## Inhibitor of nuclear factor kappa-B kinase subunit epsilon (IKBKE), Homo sapiens

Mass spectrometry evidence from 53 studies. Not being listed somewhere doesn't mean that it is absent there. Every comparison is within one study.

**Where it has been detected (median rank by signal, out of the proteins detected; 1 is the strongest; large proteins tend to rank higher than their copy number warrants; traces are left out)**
* dentate gyrus  #2200 of 4900 (1 study)
* heart left ventricle  #1600 of 2500 (1 study)
* T cells  #2700 of 5100 (1 study)
* dermal fibroblasts  #3300 of 5700 (1 study)
* memory T cells  #3300 of 5500 (1 study)
* MRC-5 cells  #3500 of 5900 (1 study)
* CD4+ CAR-T cells  #3200 of 5100 (1 study)
* IMR-90 cells  #3900 of 7500 (1 study)
* naive T cells  #3400 of 5400 (1 study)
* MRC-5 cells (Homo sapiens with Simian adenovirus Y25 with Severe acute respiratory syndrome coronavirus 2)  #3600 of 5900 (1 study)
* CD4+CCR6- T cells  #3400 of 5000 (1 study)
* Ramos cells  #4100 of 6700 (2 studies, 4000 to 4200)
* SEM cells  #4600 of 8100 (1 study)
* microglia  #4400 of 7200 (1 study)
* MDA-MB-231 cells  #4200 of 6400 (3 studies, 4100 to 5000)
* iPSC-derived macrophages  #5100 of 9100 (1 study)
* CD8+ CAR-T cells  #4200 of 6400 (1 study)
* LM2 cells  #4600 of 7400 (1 study)
* Jurkat cells  #4800 of 7700 (1 study)
* TIG-3 cells  #4500 of 6700 (1 study)
* fibroblasts (Homo sapiens with Murine respirovirus)  #4700 of 7300 (1 study)
* 1321N1 cells  #5700 of 11000 (1 study)
* fibroblasts  #4800 of 7300 (1 study)
* Huh7 cells  #5900 of 11000 (1 study)
* hTERT RPE-1 cells  #4800 of 7100 (1 study)
* MDA-MB-468 cells  #5900 of 11000 (1 study)
* MM.1S cells  #5300 of 8300 (1 study)
* lentoid bodies  #5700 of 8700 (1 study)
* lymphoma cell lines  #5900 of 9100 (1 study)
* head and neck squamous cell carcinoma tumor  #6300 of 9200 (1 study)
* LS180 cells  #7400 of 11000 (1 study)

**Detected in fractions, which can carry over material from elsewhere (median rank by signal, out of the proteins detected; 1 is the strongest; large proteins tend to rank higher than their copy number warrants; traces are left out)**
* MDA-MB-231 cells, nucleus  #280 of 4600 (1 study)

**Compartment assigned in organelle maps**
* cytosol  NCI-H2009 cells, SGBS preadipocytes

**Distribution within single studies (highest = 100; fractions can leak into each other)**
* HCC1187 cells 100, HCC1569 cells 78, HCC1937 cells 50, HCC70 cells 49, down to MCF7 cells 22
* SUM149PT cells 100, HCC1143 cells 52, BT-20 cells 42, CAL-51 cells 40, down to HCC1419 cells 22
* TALL-104 cells 100, MOLT-13 cells 38, ALL-SIL cells 36, MOLT-16 cells 36, down to NALM-6 cells 10

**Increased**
* human A431 epidermoid carcinoma cells; gefitinib (48 h) vs untreated, both with control siRNA: 1.4× (n=3)
* human Caco-2 cells; TNFa-mix vs untreated: quantified only in TNFa-mix (n=6)
* human MDA-MB-231 breast cancer cells; palbociclib (7 days) vs DMSO, in serum-containing medium: 1.8× (n=2)
* human MDA-MB-231 breast cancer cells; palbociclib (7 days) vs DMSO, serum-free medium for the last 24 h: 1.6× (n=3)
* monocyte-derived myeloid cells from healthy human blood donors; CAF-induced MDSC vs immature dendritic cells: quantified only in CAF-induced MDSC (n=3)
* human ReNcell neural stem cells differentiated into neurons; day 8 vs day 0 of neuronal induction, 2D culture: 2.2× (n=2)
* human ReNcell neural stem cells differentiated into neurons; day 18 vs day 0 of neuronal induction, 2D culture: 5.2× (n=2)
* human ReNcell neural stem cells differentiated into neurons; day 8 vs day 0 of neuronal induction, 3D culture: 1.7× (n=2)
* human ReNcell neural stem cells differentiated into neurons; day 18 vs day 0 of neuronal induction, 3D culture: 1.8× (n=2)
* human THP-1 monocytic cells; 40 nM bis-HTE-dd-cGAMP for 18 h vs untreated: 1.7× (n=4)

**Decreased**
* primary B cells isolated from human peripheral blood and cultured; EBV infection (2 days) vs uninfected: 2.3× (n=3)
* primary B cells isolated from human peripheral blood and cultured; EBV infection (4 days) vs uninfected: 3.7× (n=3)
* primary B cells isolated from human peripheral blood and cultured; EBV infection (7 days) vs uninfected: 3.5× (n=3)
* primary B cells isolated from human peripheral blood and cultured; EBV infection (14 days) vs uninfected: 3.6× (n=3)
* primary B cells isolated from human peripheral blood and cultured; EBV infection (28 days) vs uninfected: 4.1× (n=3)
* proliferative early-passage human IMR90 lung fibroblasts; DMAG-17 (3 days) vs untreated: 1.9× (n=3)
* human KOLF2.1J iPSCs differentiated into neurons in culture; day 3 of neuronal differentiation vs undifferentiated iPSCs: 7.8× (n=5)
* human MM.1S multiple myeloma cells; E14 (1 µM, 18 h) vs DMSO: 2.3× (n=4)
* in vitro differentiated human SGBS adipocytes; rosiglitazone vs DMSO (8 days): 1.6× (n=3)
* human SH-SY5Y neuroblastoma cells; differentiation for 10 days vs undifferentiated, wild type: 2.1× (n=3)
* human pluripotent stem cells differentiating into cerebral organoids; 4 days vs 0 min of differentiation: 1.7× (n=4)
* human pluripotent stem cells differentiating into cerebral organoids; 8 days vs 0 min of differentiation: 1.8× (n=4)
* in vitro stimulated primary human T cells; chronic vs acute stimulation at day 6: 5.3× (n=3)
* in vitro stimulated primary human T cells; chronic vs acute stimulation at day 8: 7.5× (n=3)
* PMA-differentiated human THP-1 macrophages; MVA infection (12 h) vs mock-infected (12 h): 1.4× (n=2)
* PMA-differentiated human THP-1 macrophages; MVA infection with cytosine arabinoside (12 h) vs mock-infected (12 h): 1.4× (n=2)

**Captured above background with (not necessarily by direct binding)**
* anti-HA pull-downs from human cultured cells arrested in mitosis with nocodazole and treated with BI-2536; PLK1-3HA pull-down vs control pull-down: quantified only in PLK1-3HA (n=6)
* probe-labelled proteins enriched by NeutrAvidin pull-down from human Jurkat cells; probe XO44 (2 µM, 1 h) vs DMSO: 4.9× (n=3)
* TNF receptor complexes pulled down with TNF from human melanoma cells; biotinylated TNF pulldown vs unlabeled TNF control: 9.9× (n=3)
* XO44 probe pull-downs from human MV4-11 cells; 1 µM XO44 probe vs no probe (DMSO only): quantified only in Probe only (n=2)
* streptavidin pull-downs from human NB4 promyelocytic leukemia cells differentiated with ATRA for 7 days; BirA-KINDLIN3 vs wild type, both with biotin: 10× (n=3)
* streptavidin pull-downs from human NB4 promyelocytic leukemia cells differentiated with ATRA for 7 days; BirA-KINDLIN3 vs wild type, both without added biotin: 3.5× (n=3)

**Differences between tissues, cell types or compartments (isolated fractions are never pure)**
* Homo sapiens CD4+ T cells; nucleus vs cytosol, resting cells: 4.1× lower (n=3)
* Homo sapiens CD4+ T cells; membrane/organelle fraction vs cytosol, resting cells: 2.7× lower (n=3)

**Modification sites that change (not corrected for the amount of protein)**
* S664 phosphorylation (Q14164): human RPE-1 retinal pigment epithelial cells; DYRK1A(WT)-SFB overexpression vs parental: 1.8× higher (n=4)
* S664 phosphorylation (Q14164): human RPE-1 retinal pigment epithelial cells; kinase-dead DYRK1A(K188R)-SFB vs wild-type DYRK1A-SFB overexpression: 1.7× lower (n=4)